== TMN biocide exposure versus mock treatment in biofilms of an Escherichia coli Ec223 TMN-selected variant ==

A rifampicin-resistant variant of Escherichia coli isolate Ec223 was selected in biofilms during a month of exposure to TMN, a cationic alkyl-triamine disinfectant. Mature biofilms of the variant were then exposed for 24 h at 20 °C to TMN at its minimal inhibitory concentration or to a mock treatment. Whole cells were harvested.

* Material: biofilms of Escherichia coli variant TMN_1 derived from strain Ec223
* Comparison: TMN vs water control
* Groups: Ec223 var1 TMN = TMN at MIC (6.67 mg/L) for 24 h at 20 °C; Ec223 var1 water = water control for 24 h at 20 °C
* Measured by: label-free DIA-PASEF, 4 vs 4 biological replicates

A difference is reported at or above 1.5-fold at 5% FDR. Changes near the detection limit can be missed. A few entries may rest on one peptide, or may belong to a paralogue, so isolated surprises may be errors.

Of 2482 proteins tested, 7 were higher and none lower in “Ec223 var1 TMN” than in “Ec223 var1 water”.

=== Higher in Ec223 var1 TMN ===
gene name	accession	fold
ibpB	P0C058	50-fold
yqeF	Q46939	4.3-fold
scpA	P27253	3.9-fold
citT	P0AE74	3.7-fold
ycfJ	P0AB35	3.2-fold
ygaC	P0AD53	2.6-fold
fcl	P32055	2.2-fold

Few proteins change, and the small heat shock protein IbpB rises most strongly. IbpB binds misfolded proteins and is induced by heat and envelope stress. GDP-L-fucose synthase Fcl, an enzyme of colanic acid synthesis, also rises.